## Mus musculus Ptn, Pleiotrophin

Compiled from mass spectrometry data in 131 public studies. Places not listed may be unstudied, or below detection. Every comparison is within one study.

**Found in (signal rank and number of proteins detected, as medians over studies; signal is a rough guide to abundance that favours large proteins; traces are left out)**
skin fibroblasts [no. 200 of 5400 (1 study)]
3T3-L1 adipocytes [no. 260 of 3000 (1 study)]
embryonic cerebral cortex [no. 640 of 5300 (1 study)]
cerebrospinal fluid [no. 400 of 1900 (4 studies, 230 to 630)]
neural progenitor cells [no. 470 of 2400 (1 study)]
nucleus pulposus [no. 650 of 4300 (1 study)]
cortical cultures [no. 400 of 1100 (1 study)]
cochlea [no. 550 of 1500 (1 study)]
olfactory bulb [no. 1100 of 5200 (2 studies, 380 to 1800)]
neural stem cells [no. 1200 of 6500 (2 studies, 880 to 1500)]
primary neurons [no. 1500 of 9200 (1 study)]
hippocampal neurons [no. 1500 of 8000 (1 study)]
dentate gyrus [no. 1200 of 4700 (1 study)]
corpus callosum [no. 1400 of 4500 (1 study)]
spinal cord neural stem cells [no. 1600 of 5400 (1 study)]
brain [no. 1700 of 5800 (23 studies, middle half 1300 to 2700)]
prefrontal cortex [no. 1800 of 5600 (4 studies, 640 to 2600)]
peripheral nerve [no. 1400 of 2900 (1 study)]
cortical neurons [no. 1900 of 5400 (6 studies, 1100 to 2700)]
circle of Willis [no. 1700 of 4000 (1 study)]
spinal cord stem cell cultures [no. 1900 of 4900 (1 study)]
aortic root [no. 1300 of 2400 (1 study)]
cerebral cortex [no. 2200 of 6600 (9 studies, middle half 2000 to 2600)]
medial prefrontal cortex [no. 1500 of 2400 (1 study)]
striatum [no. 2200 of 5700 (7 studies, 780 to 2900)]
hippocampus [no. 2000 of 4300 (24 studies, middle half 1600 to 2900)]
embryo head [no. 2700 of 7400 (1 study)]
forebrain [no. 2800 of 7600 (1 study)]
dorsal root ganglion [no. 3200 of 8800 (2 studies, 2700 to 3800)]
lens [no. 2000 of 3200 (1 study)]
cerebellum [no. 2900 of 6000 (2 studies, 2600 to 3200)]
lung tumor [no. 2500 of 4400 (1 study)]
head [no. 2900 of 5800 (1 study)]
nucleus accumbens [no. 2800 of 5400 (1 study)]
thoracic aorta [no. 3700 of 7900 (1 study)]
brain endothelial cells [no. 3000 of 4900 (2 studies, 2800 to 3100)]
sciatic nerve [no. 3100 of 5000 (2 studies, 2000 to 4200)]
fibroblasts [no. 4000 of 7900 (1 study)]
cardiac outflow tract [no. 3600 of 6200 (1 study)]
hypothalamus [no. 3800 of 6600 (2 studies, 3300 to 4300)]
thalamus [no. 4400 of 8800 (1 study)]
microglia [no. 3900 of 6500 (2 studies, 3900 to 4000)]
glomerulus [no. 4300 of 7400 (2 studies, 3000 to 5700)]
heart [no. 3900 of 6000 (2 studies, 3400 to 4500)]
posterior presomitic mesoderm [no. 4600 of 7400 (1 study)]
somites [no. 5000 of 7500 (1 study)]
anterior presomitic mesoderm [no. 5000 of 7500 (1 study)]

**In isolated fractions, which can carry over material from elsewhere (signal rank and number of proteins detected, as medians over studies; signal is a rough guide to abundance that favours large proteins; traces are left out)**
heart, amyloid fibrils [no. 72 of 310 (1 study)]
cortical cultures, culture medium [no. 270 of 2500 (1 study)]
MC3T3-E1 cells, matrix vesicles [no. 240 of 1600 (1 study)]
cortical cultures, culture medium (Mus musculus with Human alphaherpesvirus 1) [no. 590 of 2600 (1 study)]
cerebral cortex, cytosol [no. 1300 of 8200 (1 study)]
frontal cortex, synaptosomes [no. 810 of 3100 (1 study)]
brain, extracellular vesicles [no. 1100 of 3700 (1 study)]
hippocampus, synaptosomes [no. 2200 of 8100 (1 study)]
cerebral cortex, synaptosomes [no. 2200 of 8100 (1 study)]
striatum, synaptosomes [no. 2200 of 7800 (1 study)]

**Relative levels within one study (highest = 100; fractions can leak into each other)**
cerebral cortex 100, hippocampus 75, cerebellum 31
brain 100, liver 9, kidney 7
olfactory bulb 100, frontal cortex 69, septum 65, hippocampus 55, down to tectum 33

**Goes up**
Fa2h knockout vs wild type, at 13 months of age [myelin purified from brains of mice]: 1.9× (n=3)
pexidartinib (PLX3397) microglia depletion vs untreated control [cerebrospinal fluid of 3-month-old C57BL/6J mice]: 2.3× (n=9)
neonatal vs normal-hearing adult [cochleae of male BALB/c mice vs cochleae of adult male BALB/c mice]: quantified only in Neonate (n=3)
CYLD-deficient vs wild-type, day 3 of reprogramming [mouse embryonic fibroblasts and early iPSC colonies during reprogramming with Yamanaka factors]: 2.5× (n=3)
Dmxl1 and Dmxl2 double knockout vs control sgRNA [conditioned Opti-MEM medium (secretome) of doxycycline-induced Cas9 mouse embryonic fibroblasts]: quantified only in Dmxl1/2 DKO (n=5)
96 h vs 0 h [mouse embryonic stem cell-derived gastruloids]: quantified only in 96 h (n=3)
120 h vs 0 h [mouse embryonic stem cell-derived gastruloids]: quantified only in 120 h (n=3)
Cln3Δex7/8 homozygous vs control, at 12 months of age [acutely isolated (CD11b MACS) microglia from mice]: 2.1× (n=4)
P0 vs E17 [neocortex lysate of CD-1 mice]: 2.2× (n=3)
round spermatids vs late diplotene spermatocytes [sorted male germ cells from mouse testis]: quantified only in Round spermatids (n=3)
cligosiban vs vehicle gel, both with imiquimod [back skin of adult mice]: 1.5× (n=6)
anti-IL-17RA antibody vs vehicle gel, both with imiquimod [back skin of adult mice]: 1.6× (n=6)
early pachytene vs zygotene spermatocytes [sorted male germ cells from mouse testis]: quantified only in Early pachytene (n=3)

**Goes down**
Lactobacillus reuteri lysate vs untreated, day 2 of differentiation [3T3-L1 adipocytes differentiated in culture]: 1.5× (n=4)
Lactobacillus reuteri lysate vs untreated, day 8 of differentiation [3T3-L1 adipocytes differentiated in culture]: 1.5× (n=4)
50 uM H2O2 for 12 h vs untreated [mouse 661W photoreceptor-derived cells]: 1.4× (n=3)
4 weeks vs 1 week of age [brain of C57BL/6J mice]: 4.1× (n=9)
DSS colitis day 38 vs healthy [decellularized extracellular matrix of colon from mice]: quantified only in healthy (n=5)
wild-type C. rodentium-attached cells (6 dpi) vs uninfected [EpCAM+ colonic epithelial cells sorted from distal colon of C57BL/6 mice]: 2.4× (n=3)
CRM12 C. rodentium-attached cells (6 dpi) vs uninfected [EpCAM+ colonic epithelial cells sorted from distal colon of C57BL/6 mice]: 1.9× (n=3)
glutamate (240 min) vs untreated [cultured primary cortical neurons from mouse embryos (DIV7)]: 2.3× (n=3)
day 3 vs day 0 of reprogramming, wild-type [mouse embryonic fibroblasts and early iPSC colonies during reprogramming with Yamanaka factors]: 4.8× (n=3)
wild-type Citrobacter rodentium infection vs uninfected [intestinal epithelial cells isolated from the colon of mice]: 1.4× (n=2)
day 21 vs day 7 of osteogenic differentiation [matrix vesicles isolated from extracellular matrix of MC3T3-E1 mouse osteoblast cultures]: 7.1× (n=3)
imiquimod with vehicle gel vs vehicle gel only [back skin of adult mice]: 1.6× (n=6)
zygotene vs leptotene spermatocytes [sorted male germ cells from mouse testis]: quantified only in Leptotene (n=3)
R6/2 vs non-carrier, both with astrocyte-targeted ZFP [striatum of mice]: 1.6× (n=3)

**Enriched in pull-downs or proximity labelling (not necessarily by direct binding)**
anti-RBM5 rabbit antibody pull-down vs no-antibody control, wild type [brain tissue of wild-type and R6/2 Huntington's disease model mice, co-immunoprecipitation]: 3.3× (n=4)

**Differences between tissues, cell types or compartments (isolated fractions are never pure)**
isolated brain endothelial cells vs full brain tissue [Mus musculus]: 2.9× lower (n=4)
cerebellum vs hippocampus, males [Mus musculus synaptic membranes]: 2.5× lower (n=4)
cerebellum vs frontal cortex [Mus musculus]: 2× lower (n=8)
dorsal spinal cord vs dorsal root ganglia [Mus musculus]: 1.7× lower (n=6)
hippocampus vs cerebral cortex [Mus musculus]: 1.8× higher (n=16)
kidney vs brain [Mus musculus]: 15× lower (n=2)
liver vs brain [Mus musculus]: 11× lower (n=2)